Arabidopsis thaliana RPL6C, Large ribosomal subunit protein eL6x [Q9C9C5]

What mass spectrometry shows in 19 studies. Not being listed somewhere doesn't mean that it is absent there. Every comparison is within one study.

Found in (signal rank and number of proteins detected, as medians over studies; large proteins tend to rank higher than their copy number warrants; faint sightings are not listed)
* embryo | no. 41 of 1900 (1 study)
* whole plant | no. 150 of 4900 (3 studies, 110 to 3800)
* seed | no. 260 of 7800 (1 study)
* rosette | no. 300 of 3200 (2 studies, 280 to 320)
* seedling (Arabidopsis thaliana with Actinacidiphila bryophytorum) | no. 270 of 2400 (1 study)
* leaf epidermis (Arabidopsis thaliana with Fusarium graminearum) | no. 340 of 3600 (1 study)
* seedling (Arabidopsis thaliana with Actinacidiphila cocklensis) | no. 310 of 2400 (1 study)
* leaf | no. 430 of 3000 (6 studies, 150 to 800)
* leaf epidermis | no. 2100 of 3700 (1 study)

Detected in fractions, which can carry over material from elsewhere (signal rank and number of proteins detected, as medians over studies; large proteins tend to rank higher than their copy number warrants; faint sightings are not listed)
* cultured cells, clathrin-coated vesicles | no. 66 of 3400 (1 study)
* leaf, ammonium sulfate fraction | no. 110 of 1300 (1 study)
* leaf, Golgi apparatus | no. 140 of 730 (1 study)
* shoot, thylakoids | no. 470 of 2600 (1 study)

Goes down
* nitrogen starvation vs control with nitrogen, in atg7 knockout, in Arabidopsis thaliana plants: 1.7× (n=4)

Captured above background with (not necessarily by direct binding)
* RPL18 pull-down vs Col-0 control, in immunoprecipitates from mitochondria-enriched fractions of Arabidopsis thaliana seedlings: quantified only in RPL18 IP (n=2)